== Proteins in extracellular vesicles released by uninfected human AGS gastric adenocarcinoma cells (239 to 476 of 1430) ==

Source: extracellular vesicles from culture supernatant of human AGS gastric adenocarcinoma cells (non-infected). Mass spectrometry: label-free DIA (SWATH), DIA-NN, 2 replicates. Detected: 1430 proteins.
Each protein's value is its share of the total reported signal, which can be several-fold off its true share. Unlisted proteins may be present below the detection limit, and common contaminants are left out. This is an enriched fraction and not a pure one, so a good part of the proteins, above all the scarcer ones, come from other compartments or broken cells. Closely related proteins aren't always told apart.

gene	protein name	abundance (%)
PSME2	Proteasome activator complex subunit 2	0.032
CYFIP1	Cytoplasmic FMR1-interacting protein 1	0.032
RPL26/RPL26L1	Large ribosomal subunit protein uL24	0.032
VWA1	von Willebrand factor A domain-containing protein 1	0.032
HSP90B1	Endoplasmin	0.032
UBA1	Ubiquitin-like modifier-activating enzyme 1	0.032
M6PR	Cation-dependent mannose-6-phosphate receptor	0.031
EPS8L2	Epidermal growth factor receptor kinase substrate 8-like protein 2	0.031
SOD1	Superoxide dismutase [Cu-Zn]	0.031
GPI	Glucose-6-phosphate isomerase	0.031
VAT1	Synaptic vesicle membrane protein VAT-1 homolog	0.031
EIF3B	Eukaryotic translation initiation factor 3 subunit B	0.03
BST2	Bone marrow stromal antigen 2	0.03
PSMA5	Proteasome subunit alpha type-5	0.03
CD59	CD59 glycoprotein	0.03
MYO1C	Unconventional myosin-Ic	0.03
VPS4A	Vacuolar protein sorting-associated protein 4A	0.029
EEF1G	Elongation factor 1-gamma	0.029
RPL27	Large ribosomal subunit protein eL27	0.029
SH3BGRL3	SH3 domain-binding glutamic acid-rich-like protein 3	0.028
PRDX6	Peroxiredoxin-6	0.028
RPL30	Large ribosomal subunit protein eL30	0.027
CDK1	Cyclin-dependent kinase 1	0.027
ATP2B4	Plasma membrane calcium-transporting ATPase 4	0.027
KLK6	Kallikrein-6	0.027
SLC44A1	Choline transporter-like protein 1	0.027
ATP1B1	Sodium/potassium-transporting ATPase subunit beta-1	0.027
LDHA	L-lactate dehydrogenase A chain	0.026
ARPC3	Actin-related protein 2/3 complex subunit 3	0.026
RPLP2	Large ribosomal subunit protein P2	0.026
IST1	IST1 homolog	0.026
SRSF6	Serine/arginine-rich splicing factor 6	0.026
GNB2	Guanine nucleotide-binding protein G(I)/G(S)/G(T) subunit beta-2	0.026
CTSH	Pro-cathepsin H	0.026
FLNA	Filamin-A	0.025
PSMB5	Proteasome subunit beta type-5	0.025
TPM3	Tropomyosin alpha-3 chain	0.025
RAB10	Ras-related protein Rab-10	0.025
CDCP1	CUB domain-containing protein 1	0.025
PYGB	Glycogen phosphorylase, brain form	0.025
SNRPGP15/SNRPG	Putative small nuclear ribonucleoprotein G-like protein 15	0.025
PTGES3	Prostaglandin E synthase 3	0.025
ACTN4	Alpha-actinin-4	0.025
SNRNP70	U1 small nuclear ribonucleoprotein 70 kDa	0.024
MSN	Moesin	0.024
NAMPT	Nicotinamide phosphoribosyltransferase	0.024
CHMP1A	Charged multivesicular body protein 1a	0.024
BCAM	Basal cell adhesion molecule	0.024
ASNS	Asparagine synthetase [glutamine-hydrolyzing]	0.024
MYO1D	Unconventional myosin-Id	0.024
CHMP4B	Charged multivesicular body protein 4b	0.023
SYPL1	Synaptophysin-like protein 1	0.023
FBL	rRNA 2'-O-methyltransferase fibrillarin	0.023
PSMC5	26S proteasome regulatory subunit 8	0.023
HSPA5	Endoplasmic reticulum chaperone BiP	0.023
DYNC1H1	Cytoplasmic dynein 1 heavy chain 1	0.023
MYL6	Myosin light polypeptide 6	0.023
ANXA11	Annexin A11	0.023
RPL36	Large ribosomal subunit protein eL36	0.023
ANXA3	Annexin A3	0.023
TPI1	Triosephosphate isomerase	0.023
HAPLN3	Hyaluronan and proteoglycan link protein 3	0.023
WDR77	Methylosome protein WDR77	0.023
TKT	Transketolase	0.023
MUC1	Mucin-1	0.023
NONO	Non-POU domain-containing octamer-binding protein	0.022
EHD4	EH domain-containing protein 4	0.022
H2AC21	Histone H2A type 2-B	0.022
VPS4B	Vacuolar protein sorting-associated protein 4B	0.022
GPC1	Glypican-1	0.022
RPL3	Large ribosomal subunit protein uL3	0.022
DKC1	H/ACA ribonucleoprotein complex subunit DKC1	0.022
PPP2R1A	Serine/threonine-protein phosphatase 2A 65 kDa regulatory subunit A alpha isoform	0.022
DARS1	Aspartate--tRNA ligase, cytoplasmic	0.022
TOP1	DNA topoisomerase 1	0.022
GANAB	Neutral alpha-glucosidase AB	0.021
LAMP1	Lysosome-associated membrane glycoprotein 1	0.021
RBM39	RNA-binding protein 39	0.021
PSMC2	26S proteasome regulatory subunit 7	0.021
EIF4A1	Eukaryotic initiation factor 4A-I	0.021
HDAC1	Histone deacetylase 1	0.021
NOP2	28S rRNA (cytosine(4447)-C(5))-methyltransferase	0.021
NECTIN2	Nectin-2	0.021
RTCB	RNA-splicing ligase RtcB homolog	0.021
PSMC4	26S proteasome regulatory subunit 6B	0.021
TSPAN14	Tetraspanin-14	0.021
AP2M1	AP-2 complex subunit mu	0.021
GNAI3	Guanine nucleotide-binding protein G(i) subunit alpha-3	0.021
PA2G4	Proliferation-associated protein 2G4	0.021
RAP2B	Ras-related protein Rap-2b	0.021
ACTR2	Actin-related protein 2	0.02
GNAS	Guanine nucleotide-binding protein G(s) subunit alpha isoforms short	0.02
ANXA5	Annexin A5	0.02
CD55	Complement decay-accelerating factor	0.02
PVR	Poliovirus receptor	0.02
PCBP1	Poly(rC)-binding protein 1	0.02
CCDC22	Coiled-coil domain-containing protein 22	0.02
PTPRF	Receptor-type tyrosine-protein phosphatase F	0.02
RALB	Ras-related protein Ral-B	0.02
PFKP	ATP-dependent 6-phosphofructokinase, platelet type	0.02
SARS1	Serine--tRNA ligase, cytoplasmic	0.02
ABI1	Abl interactor 1	0.02
SF3B1	Splicing factor 3B subunit 1	0.019
ACTN1	Alpha-actinin-1	0.019
CSE1L	Exportin-2	0.019
PLOD3	Multifunctional procollagen lysine hydroxylase and glycosyltransferase LH3	0.019
DHX9	ATP-dependent RNA helicase A	0.019
RRAS	Ras-related protein R-Ras	0.019
MYL12B/MYL12A	Myosin regulatory light chain 12B	0.019
PSMC6	26S proteasome regulatory subunit 10B	0.019
MELTF	Melanotransferrin	0.019
PCK2	Phosphoenolpyruvate carboxykinase [GTP], mitochondrial	0.019
RAB1A	Ras-related protein Rab-1A	0.019
PSMB3	Proteasome subunit beta type-3	0.019
PSMD11	26S proteasome non-ATPase regulatory subunit 11	0.019
IQGAP1	Ras GTPase-activating-like protein IQGAP1	0.019
PSMD13	26S proteasome non-ATPase regulatory subunit 13	0.019
PRPF19	Pre-mRNA-processing factor 19	0.019
SHMT2	Serine hydroxymethyltransferase, mitochondrial	0.018
SRSF1	Serine/arginine-rich splicing factor 1	0.018
VPS35	Vacuolar protein sorting-associated protein 35	0.018
ATXN10	Ataxin-10	0.018
PPP2CA	Serine/threonine-protein phosphatase 2A catalytic subunit alpha isoform	0.018
PPIB	Peptidyl-prolyl cis-trans isomerase B	0.018
GNG12	Guanine nucleotide-binding protein G(I)/G(S)/G(O) subunit gamma-12	0.018
B4GALT1	Beta-1,4-galactosyltransferase 1	0.018
DPYSL2	Dihydropyrimidinase-related protein 2	0.018
MARS1	Methionine--tRNA ligase, cytoplasmic	0.018
RUVBL1	RuvB-like 1	0.018
POLD1	DNA polymerase delta catalytic subunit	0.018
RSL1D1	Ribosomal L1 domain-containing protein 1	0.018
PSME3	Proteasome activator complex subunit 3	0.017
GDI2	Rab GDP dissociation inhibitor beta	0.017
S100A16	Protein S100-A16	0.017
SLC12A2	Solute carrier family 12 member 2	0.017
CDC42	Cell division control protein 42 homolog	0.017
CIB1	Calcium and integrin-binding protein 1	0.017
KRT19	Keratin, type I cytoskeletal 19	0.017
CTSC	Dipeptidyl peptidase 1	0.017
PLOD1	Procollagen-lysine,2-oxoglutarate 5-dioxygenase 1	0.017
WARS1	Tryptophan--tRNA ligase, cytoplasmic	0.017
VPS28	Vacuolar protein sorting-associated protein 28 homolog	0.017
RPL29	Large ribosomal subunit protein eL29	0.017
IARS1	Isoleucine--tRNA ligase, cytoplasmic	0.017
RPL18A	Large ribosomal subunit protein eL20	0.017
IGFBP6	Insulin-like growth factor-binding protein 6	0.017
IGSF3	Immunoglobulin superfamily member 3	0.017
CEMIP	Cell migration-inducing and hyaluronan-binding protein	0.016
SNRNP200	U5 small nuclear ribonucleoprotein 200 kDa helicase	0.016
IMPDH2	Inosine-5'-monophosphate dehydrogenase 2	0.016
RPL36A/RPL36AL	Large ribosomal subunit protein eL42	0.016
RPL12	Large ribosomal subunit protein uL11	0.016
MTHFD1	C-1-tetrahydrofolate synthase, cytoplasmic	0.016
ITGB5	Integrin beta-5	0.016
ACTR1A	Alpha-centractin	0.016
PKP3	Plakophilin-3	0.016
PNP	Purine nucleoside phosphorylase	0.016
CAPN1	Calpain-1 catalytic subunit	0.016
ACLY	ATP-citrate synthase	0.016
RPS23	Small ribosomal subunit protein uS12	0.016
KRT8	Keratin, type II cytoskeletal 8	0.016
SSBP1	Single-stranded DNA-binding protein, mitochondrial	0.016
RPL21	Large ribosomal subunit protein eL21	0.016
GNAI2	Guanine nucleotide-binding protein G(i) subunit alpha-2	0.016
RCC2	Protein RCC2	0.016
SLPI	Antileukoproteinase	0.016
EIF2S1	Eukaryotic translation initiation factor 2 subunit 1	0.016
CAPZA2	F-actin-capping protein subunit alpha-2	0.016
PSMC3	26S proteasome regulatory subunit 6A	0.015
TUBB2A	Tubulin beta-2A chain	0.015
PCBD1	Pterin-4-alpha-carbinolamine dehydratase	0.015
CTBP2	C-terminal-binding protein 2	0.015
EPRS1	Bifunctional glutamate/proline--tRNA ligase	0.015
YWHAB	14-3-3 protein beta/alpha	0.015
KPNB1	Importin subunit beta-1	0.015
GRB2	Growth factor receptor-bound protein 2	0.015
TBCA	Tubulin-specific chaperone A	0.015
LIPG	Endothelial lipase	0.015
CLU	Clusterin	0.015
PSMD2	26S proteasome non-ATPase regulatory subunit 2	0.015
DHX15	ATP-dependent RNA helicase DHX15	0.015
VARS1	Valine--tRNA ligase	0.014
PSMD14	26S proteasome non-ATPase regulatory subunit 14	0.014
TOLLIP	Toll-interacting protein	0.014
AARS1	Alanine--tRNA ligase, cytoplasmic	0.014
PCNA	Proliferating cell nuclear antigen	0.014
DNAJA1	DnaJ homolog subfamily A member 1	0.014
PTK7	Inactive tyrosine-protein kinase 7	0.014
TALDO1	Transaldolase	0.014
RNF149	E3 ubiquitin-protein ligase RNF149	0.014
TSPAN6	Tetraspanin-6	0.014
LAMB2	Laminin subunit beta-2	0.014
DKK1	Dickkopf-related protein 1	0.014
EPPK1	Epiplakin	0.014
GYS1	Glycogen [starch] synthase, muscle	0.014
VPS36	Vacuolar protein-sorting-associated protein 36	0.014
ATP2B1	Plasma membrane calcium-transporting ATPase 1	0.014
HNRNPC	Heterogeneous nuclear ribonucleoproteins C1/C2	0.014
PCSK6	Proprotein convertase subtilisin/kexin type 6	0.014
TNIK	TRAF2 and NCK-interacting protein kinase	0.014
EIF2S3	Eukaryotic translation initiation factor 2 subunit 3	0.013
TSPAN1	Tetraspanin-1	0.013
CALM1/CALM2/CALM3	Calmodulin-1	0.013
DDX17	Probable ATP-dependent RNA helicase DDX17	0.013
VPS26A	Vacuolar protein sorting-associated protein 26A	0.013
LARS1	Leucine--tRNA ligase, cytoplasmic	0.013
ACTA1	Actin, alpha skeletal muscle	0.013
LMNA	Prelamin-A/C	0.013
FLNB	Filamin-B	0.013
GASK1B	Golgi-associated kinase 1B	0.013
G6PD	Glucose-6-phosphate 1-dehydrogenase	0.013
SLC38A2	Sodium-coupled neutral amino acid symporter 2	0.013
MYOF	Myoferlin	0.013
PLCB3	1-phosphatidylinositol 4,5-bisphosphate phosphodiesterase beta-3	0.013
UGP2	UTP--glucose-1-phosphate uridylyltransferase	0.013
PLAUR	Urokinase plasminogen activator surface receptor	0.013
RARS1	Arginine--tRNA ligase, cytoplasmic	0.013
NOP56	Nucleolar protein 56	0.013
GSTP1	Glutathione S-transferase P	0.013
YWHAE	14-3-3 protein epsilon	0.013
CLDN12	Claudin-12	0.013
PRDX2	Peroxiredoxin-2	0.013
RPL24	Large ribosomal subunit protein eL24	0.013
SRM	Spermidine synthase	0.013
COPG1	Coatomer subunit gamma-1	0.013
DDX39B	Spliceosome RNA helicase DDX39B	0.013
ATP6AP2	Renin receptor	0.013
PROCR	Endothelial protein C receptor	0.013
TRA2A	Transformer-2 protein homolog alpha	0.013
RPLP0	Large ribosomal subunit protein uL10	0.013
TARS1	Threonine--tRNA ligase 1, cytoplasmic	0.013
RPL23	Large ribosomal subunit protein uL14	0.013
TFRC	Transferrin receptor protein 1	0.013
F11R	Junctional adhesion molecule A	0.012
TAGLN2	Transgelin-2	0.012
PSMD1	26S proteasome non-ATPase regulatory subunit 1	0.012
AP2B1	AP-2 complex subunit beta	0.012
APRT	Adenine phosphoribosyltransferase	0.012